== proteasome subunit beta type-6 (NP_001138398.2) in Sus scrofa ==

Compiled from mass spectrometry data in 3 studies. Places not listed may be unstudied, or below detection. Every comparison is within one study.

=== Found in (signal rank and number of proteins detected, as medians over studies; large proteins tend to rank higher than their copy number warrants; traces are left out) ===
- muscle satellite cells — #370 of 2700 (1 study)
- heart — #710 of 1700 (1 study)
- skeletal muscle (thigh) — #770 of 1700 (1 study)
- skeletal muscle — #810 of 1800 (2 studies, 740 to 880)
- skeletal muscle (upper arm) — #790 of 1600 (1 study)